Ndufv2 – NADH dehydrogenase [ubiquinone] flavoprotein 2, mitochondrial in Mus musculus [Q9D6J6] (entries 1 to 243 of 486)

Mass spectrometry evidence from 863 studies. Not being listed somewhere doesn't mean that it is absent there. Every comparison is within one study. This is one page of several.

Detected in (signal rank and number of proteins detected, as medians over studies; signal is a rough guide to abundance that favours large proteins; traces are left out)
  left ventricle  rank 120 of 4700 (6 studies, 81 to 220)
  right ventricle  rank 130 of 4800 (4 studies, 85 to 200)
  muscle-tendon junction  rank 120 of 3400 (1 study)
  cardiomyocytes  rank 98 of 1600 (4 studies, 95 to 100)
  heart  rank 170 of 3300 (39 studies, middle half 110 to 200)
  heart infarct border zone  rank 170 of 2900 (1 study)
  stomach  rank 270 of 7700 (3 studies, 260 to 960)
  large intestine  rank 300 of 7300 (1 study)
  brown adipose tissue  rank 220 of 3800 (12 studies, middle half 150 to 290)
  gonadal adipose tissue  rank 280 of 6400 (1 study)
  extensor digitorum longus muscle  rank 210 of 3400 (2 studies, 210 to 220)
  soleus muscle  rank 190 of 2700 (9 studies, middle half 170 to 220)
  colon epithelium (Mus musculus with Citrobacter rodentium)  rank 300 of 6300 (1 study)
  heart left ventricle  rank 190 of 2500 (8 studies, middle half 160 to 250)
  tibialis anterior muscle  rank 170 of 1900 (4 studies, 100 to 230)
  skeletal muscle  rank 220 of 3000 (18 studies, middle half 180 to 280)
  frontal cortex  rank 260 of 4200 (3 studies, 240 to 270)
  adipose tissue  rank 330 of 6500 (1 study)
  olfactory bulb  rank 250 of 3600 (3 studies, 190 to 740)
  gastric epithelial cells  rank 280 of 4400 (1 study)
  intestinal epithelial cells  rank 360 of 7300 (1 study)
  mini-oocytes  rank 330 of 6000 (1 study)
  quadriceps muscle  rank 240 of 3100 (3 studies, 70 to 260)
  diaphragm  rank 350 of 6100 (1 study)
  gastrocnemius muscle  rank 210 of 2300 (8 studies, middle half 200 to 260)
  muscle  rank 270 of 3500 (2 studies, 250 to 280)
  corpus callosum  rank 340 of 5100 (2 studies, 340 to 350)
  skeletal muscle fibers  rank 180 of 1500 (3 studies, 100 to 210)
  liver-recruited macrophages  rank 330 of 4600 (1 study)
  pancreatic beta cells  rank 260 of 2700 (2 studies, 89 to 440)
  brain endothelial cells  rank 360 of 4900 (4 studies, 210 to 480)
  hippocampal CA pyramidal cell layer  rank 310 of 3800 (1 study)
  hepatoma cells  rank 480 of 8600 (1 study)
  Purkinje cells  rank 260 of 2600 (1 study)
  MIN6 cells  rank 500 of 8300 (1 study)
  left atrium  rank 400 of 5300 (2 studies, 220 to 590)
  small intestine  rank 430 of 6000 (2 studies, 380 to 480)
  hepatocytes  rank 340 of 3600 (6 studies, 120 to 820)
  renal proximal tubule cells  rank 250 of 2000 (1 study)
  subcutaneous white adipose tissue  rank 450 of 6100 (3 studies, 280 to 770)
  dentate gyrus  rank 350 of 3800 (2 studies, 150 to 560)
  right atrium  rank 440 of 5500 (2 studies, 250 to 620)
  kidney  rank 420 of 4800 (28 studies, middle half 320 to 530)
  cerebral cortex  rank 420 of 4500 (15 studies, middle half 350 to 780)
  ventral tegmental area  rank 350 of 3200 (1 study)
  hypothalamus  rank 390 of 3900 (9 studies, middle half 360 to 640)
  colon epithelial cells  rank 440 of 4700 (5 studies, 390 to 1900)
  cerebellum  rank 380 of 3600 (11 studies, middle half 280 to 500)
  hippocampus  rank 430 of 4100 (48 studies, middle half 280 to 580)
  triceps brachii muscle  rank 310 of 2000 (1 study)
  thalamus  rank 520 of 5200 (2 studies, 350 to 700)
  cortical GFP-negative cells  rank 470 of 3900 (2 studies, 130 to 800)
  dentate gyrus granule cell layer  rank 460 of 3700 (1 study)
  brain  rank 500 of 4400 (44 studies, middle half 340 to 820)
  glomeruli  rank 750 of 9700 (1 study)
  prefrontal cortex  rank 580 of 5600 (4 studies, 370 to 1500)
  striatum  rank 530 of 4600 (10 studies, middle half 410 to 680)
  primary hepatocytes  rank 550 of 4900 (2 studies, 140 to 970)
  cardiac outflow tract  rank 630 of 6200 (1 study)
  pancreatic islets  rank 610 of 5700 (6 studies, 330 to 2000)
  astrocytes  rank 680 of 6800 (2 studies, 300 to 1100)
  cortex  rank 410 of 2500 (5 studies, 180 to 590)
  jejunum  rank 560 of 4500 (4 studies, 480 to 710)
  nucleus accumbens  rank 350 of 1700 (4 studies, 210 to 2000)
  dorsal root ganglion  rank 750 of 7900 (3 studies, 700 to 810)
  cortical cultures (Mus musculus with Human alphaherpesvirus 1)  rank 540 of 4100 (1 study)
  intestinal crypts  rank 550 of 4100 (1 study)
  Renca cells  rank 260 of 920 (1 study)
  cortico-hippocampal neurons  rank 540 of 3800 (1 study)
  medial forebrain bundle  rank 340 of 1500 (1 study)
  flexor digitorum brevis muscle  rank 370 of 1700 (1 study)
  pancreas  rank 750 of 7000 (3 studies, 720 to 780)
  neuroblastoma tumor  rank 830 of 8200 (2 studies, 630 to 1000)
  macrophages  rank 680 of 5500 (2 studies, 470 to 890)
  circle of Willis  rank 580 of 4000 (1 study)
  intestine  rank 720 of 6000 (4 studies, 370 to 1200)
  neural retina  rank 750 of 6200 (2 studies, 660 to 850)
  liver  rank 640 of 4500 (96 studies, middle half 460 to 860)
  caudate putamen  rank 380 of 1500 (1 study)
  ventral mesencephalon  rank 380 of 1500 (1 study)
  hippocampal neurons  rank 860 of 7300 (2 studies, 620 to 1100)
  fetal liver HSPCs  rank 630 of 3800 (1 study)
  gonadal white adipocytes  rank 910 of 7600 (1 study)
  forebrain  rank 710 of 4700 (2 studies, 610 to 810)
  retina  rank 640 of 3800 (14 studies, middle half 490 to 800)
  seminal vesicle  rank 260 of 560 (1 study)
  hematopoietic stem cells  rank 770 of 5100 (2 studies, 490 to 1000)
  spinal cord  rank 620 of 3300 (6 studies, 330 to 860)
  aorta  rank 580 of 2800 (6 studies, 350 to 980)
  microglia  rank 880 of 6100 (8 studies, middle half 690 to 1400)
  round spermatids  rank 900 of 6100 (2 studies, 640 to 1200)
  KP-1 cells  rank 700 of 3600 (1 study)
  cultured hippocampal neurons  rank 770 of 4400 (1 study)
  small intestine epithelium  rank 760 of 4200 (2 studies, 270 to 1300)
  splenic red pulp macrophages  rank 940 of 6400 (1 study)
  kidney cortex  rank 490 of 1700 (2 studies, 290 to 680)
  hematopoietic progenitor cells  rank 960 of 6600 (1 study)
  submandibular gland  rank 740 of 3900 (1 study)
  rectus femoris muscle  rank 610 of 2700 (1 study)
  kidney tubules  rank 930 of 6100 (2 studies, 840 to 1000)
  peritoneal macrophages  rank 980 of 6800 (1 study)
  motor cortex  rank 550 of 2100 (1 study)
  heart endothelial cells  rank 350 of 820 (1 study)
  pelvis  rank 950 of 6100 (1 study)
  mast cells  rank 990 of 6600 (1 study)
  cortical cultures  rank 650 of 2700 (2 studies, 570 to 720)
  mixed forebrain culture  rank 720 of 3300 (1 study)
  aortic root  rank 620 of 2400 (1 study)
  muscle satellite cells  rank 650 of 2700 (1 study)
  liver sinusoidal endothelial cells  rank 1000 of 6500 (1 study)
  skin fibroblasts  rank 950 of 5400 (1 study)
  sciatic nerve  rank 1000 of 6400 (5 studies, 420 to 1600)
  brainstem  rank 750 of 3300 (1 study)
  cecum  rank 860 of 4200 (1 study)
  epididymal white adipose tissue  rank 920 of 4800 (5 studies, 450 to 1100)
  colon enterocytes  rank 520 of 1500 (1 study)
  KPK cells  rank 810 of 3700 (1 study)
  osteoclasts  rank 780 of 3400 (1 study)
  colon absorptive progenitor cells  rank 550 of 1600 (1 study)
  C2C12 myotubes  rank 820 of 3700 (4 studies, 320 to 1000)
  sperm  rank 890 of 4200 (3 studies, 310 to 920)
  glomerulus  rank 890 of 4200 (5 studies, 170 to 1400)
  femur  rank 860 of 3700 (2 studies, 520 to 1200)
  thymus  rank 1200 of 7800 (3 studies, 810 to 2300)
  marginal zone B cells  rank 990 of 4900 (1 study)
  splenic marginal zone B cells  rank 1000 of 4900 (1 study)
  Hepa 1-6 cells  rank 1100 of 6100 (2 studies, 540 to 1700)
  medial prefrontal cortex  rank 730 of 2400 (1 study)
  sublingual gland  rank 940 of 3900 (1 study)
  trachea  rank 540 of 1300 (1 study)
  full-grown oocytes  rank 860 of 3200 (2 studies, 710 to 1000)
  forearm bone  rank 1200 of 6400 (1 study)
  pancreatic cancer cells  rank 1300 of 7100 (1 study)
  activated B cells  rank 1400 of 7800 (2 studies, 1200 to 1500)
  embryonic cerebral cortex  rank 1200 of 6200 (2 studies, 1100 to 1400)
  embryo head  rank 1300 of 7400 (1 study)
  Hoxb8-derived macrophages  rank 1100 of 5100 (2 studies, 670 to 1600)
  Y1 cells  rank 910 of 3400 (1 study)
  calvarial osteoblasts  rank 1100 of 4800 (1 study)
  intestinal organoids  rank 1100 of 4600 (3 studies, 730 to 1100)
  muscle stem cells  rank 1200 of 5900 (2 studies, 790 to 1600)
  lung tumor  rank 1100 of 5000 (2 studies, 1000 to 1200)
  blood basophils  rank 960 of 3700 (1 study)
  abscess interface (Mus musculus with Staphylococcus aureus)  rank 750 of 2200 (1 study)
  alveolar macrophages  rank 1000 of 4000 (1 study)
  fibroblasts  rank 1300 of 6400 (2 studies, 1200 to 1300)
  prostate  rank 900 of 3100 (2 studies, 870 to 930)
  Neuro-2a cells  rank 1200 of 5200 (4 studies, 880 to 1300)
  subcutaneous adipose tissue  rank 1300 of 6200 (2 studies, 1200 to 1300)
  hippocampal slice culture  rank 690 of 1800 (1 study)
  NCU10K cells  rank 990 of 3600 (1 study)
  colon crypt stem cells  rank 660 of 1600 (1 study)
  tendon  rank 910 of 3000 (2 studies, 290 to 1500)
  cortical neurons  rank 1200 of 5200 (8 studies, middle half 1100 to 1300)
  back skin  rank 1000 of 3600 (1 study)
  gonadal white adipose tissue  rank 540 of 1000 (1 study)
  spleen  rank 1300 of 6400 (10 studies, middle half 1000 to 1400)
  ileum  rank 670 of 1600 (3 studies, 340 to 1700)
  visceral adipose tissue  rank 1300 of 6300 (2 studies, 1300 to 1400)
  morula  rank 960 of 3300 (3 studies, 900 to 3100)
  CD4+ T cells  rank 1300 of 6100 (9 studies, middle half 1100 to 1600)
  cochlea  rank 610 of 1300 (1 study)
  distal colon  rank 1300 of 6000 (1 study)
  proximal colon  rank 1300 of 5900 (1 study)
  BV-2 cells  rank 1400 of 6100 (4 studies, 1200 to 1700)
  lung  rank 1300 of 5700 (18 studies, middle half 1100 to 1700)
  colon  rank 1000 of 3400 (11 studies, middle half 900 to 1100)
  blood progenitor cells  rank 1600 of 8300 (1 study)
  RAW264.7 cells  rank 1200 of 4900 (5 studies, 430 to 1800)
  3T3-L1 adipocytes  rank 960 of 3000 (1 study)
  primary neurons  rank 1300 of 5000 (2 studies, 630 to 1900)
  γδT17 cells  rank 1400 of 6100 (1 study)
  kidney abscess (Mus musculus with Staphylococcus aureus)  rank 830 of 2100 (1 study)
  Hoxb8 progenitor cells  rank 1300 of 4800 (1 study)
  spinal cord neural stem cells  rank 1300 of 5400 (1 study)
  activated splenocytes  rank 1300 of 5000 (1 study)
  testis  rank 1300 of 5200 (9 studies, middle half 1200 to 1600)
  B cells  rank 1500 of 6000 (3 studies, 740 to 2400)
  LSK hematopoietic stem and progenitor cells  rank 740 of 1500 (1 study)
  primary myoblasts  rank 1400 of 5000 (2 studies, 1000 to 1700)
  IMG microglial cells  rank 1700 of 7700 (2 studies, 1300 to 2100)
  kidney medullary cells  rank 1200 of 4200 (1 study)
  spleen T cells  rank 1100 of 3300 (1 study)
  neural stem cells  rank 1200 of 3600 (4 studies, 700 to 1300)
  kidney glomerulus  rank 1800 of 8800 (1 study)
  colon secretory progenitor cells  rank 670 of 1100 (1 study)
  germinal vesicle oocytes  rank 1200 of 3800 (2 studies, 990 to 1500)
  MII oocytes  rank 1400 of 5200 (3 studies, 1300 to 2100)
  leukemia stem cells  rank 1600 of 6100 (2 studies, 1100 to 2000)
  GT1-7 cells  rank 1200 of 3700 (1 study)
  lung fibroblasts  rank 1700 of 7100 (1 study)
  paw skin  rank 1700 of 6900 (2 studies)
  thoracic aorta  rank 1400 of 4400 (2 studies, 320 to 2400)
  preCFU-E bone marrow progenitors  rank 1400 of 4400 (1 study)
  ileum (Mus musculus with Schistosoma mansoni)  rank 680 of 1100 (1 study)
  Paneth cells  rank 1400 of 4600 (1 study)
  reticulocytes  rank 930 of 2000 (1 study)
  CD8+ T cells  rank 1700 of 6600 (13 studies, middle half 1300 to 2100)
  cone photoreceptors  rank 700 of 1100 (1 study)
  spinal cord stem cell cultures  rank 1500 of 4900 (1 study)
  bone marrow-derived dendritic cells (Mus musculus with Murine coronavirus)  rank 1100 of 2600 (1 study)
  bone marrow pro/pre-B cells  rank 1400 of 4200 (1 study)
  type II pneumocytes  rank 850 of 1600 (1 study)
  MutuDC cells  rank 1700 of 6400 (1 study)
  splenic CD4+ T cells  rank 880 of 1700 (1 study)
  calvaria  rank 1400 of 4600 (1 study)
  small cell lung cancer cells  rank 1600 of 5700 (1 study)
  embryonic fibroblasts  rank 1500 of 5000 (25 studies, middle half 1200 to 1900)
  lymph node fibroblastic reticular cells  rank 1100 of 2800 (1 study)
  cortical neurons (Mus musculus with West Nile virus)  rank 1500 of 4800 (1 study)
  peritoneal exudate cells  rank 1500 of 4700 (1 study)
  ovary  rank 1800 of 6900 (2 studies, 680 to 2900)
  oocytes and preimplantation embryos  rank 1100 of 2600 (1 study)
  T cells  rank 1600 of 5100 (4 studies, 950 to 2500)
  pancreatic epithelial cells  rank 1600 of 5400 (1 study)
  alveolar type 2 cells  rank 1400 of 3700 (1 study)
  bone marrow neutrophils  rank 1400 of 3700 (2 studies, 760 to 2000)
  embryo  rank 1600 of 5400 (2 studies, 1300 to 2000)
  retinal progenitor cells  rank 1500 of 4700 (1 study)
  pancreatic cancer organoids  rank 1600 of 5100 (1 study)
  bone marrow-derived dendritic cells  rank 1200 of 2900 (2 studies, 1000 to 1400)
  forepaw  rank 1300 of 3500 (1 study)
  immortalized bone marrow-derived macrophages  rank 1400 of 3900 (4 studies, 1200 to 1500)
  embryonic stem cells  rank 1600 of 5000 (25 studies, middle half 1200 to 2200)
  pre-B cells  rank 1200 of 3000 (2 studies, 990 to 1500)
  oocytes  rank 1400 of 3700 (3 studies, 1000 to 1400)
  spermatogonia  rank 1800 of 5900 (2 studies, 1700 to 1800)
  iKras PDAC cells  rank 1600 of 5100 (1 study)
  neocortex  rank 1700 of 5100 (1 study)
  8-cell embryo  rank 1100 of 2400 (3 studies, 930 to 2400)
  peritoneal mast cells  rank 1600 of 4700 (1 study)
  4-cell embryo  rank 1000 of 2000 (3 studies, 890 to 2500)
  cytotoxic T cells  rank 1900 of 6600 (5 studies, 1600 to 2400)
  EpH4 cells  rank 1000 of 1800 (1 study)
  lacrimal gland  rank 910 of 1500 (1 study)
  preMegE bone marrow progenitors  rank 1600 of 4200 (1 study)
  1-cell embryo  rank 1100 of 2000 (2 studies, 980 to 1200)
  kidney (Mus musculus with Mouse kidney parvovirus)  rank 1100 of 2100 (1 study)
  Ba/F3 cells  rank 1700 of 4900 (3 studies, 1400 to 2900)
  suprachiasmatic nucleus  rank 940 of 1500 (1 study)
  spermatocytes  rank 2000 of 7000 (1 study)
  skin  rank 1300 of 2700 (3 studies, 940 to 1400)
  Paneth cells (Mus musculus with Salmonella enterica)  rank 1700 of 4600 (1 study)